## 60S ribosomal protein L7a (EGM_03338), Macaca fascicularis

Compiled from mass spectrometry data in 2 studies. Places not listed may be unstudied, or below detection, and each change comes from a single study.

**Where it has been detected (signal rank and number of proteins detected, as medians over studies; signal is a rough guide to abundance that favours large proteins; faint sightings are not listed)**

  cerebral cortex: #1000 of 5300 (1 study)
  spinal cord: #1200 of 5200 (1 study)
  liver: #3000 of 4300 (1 study)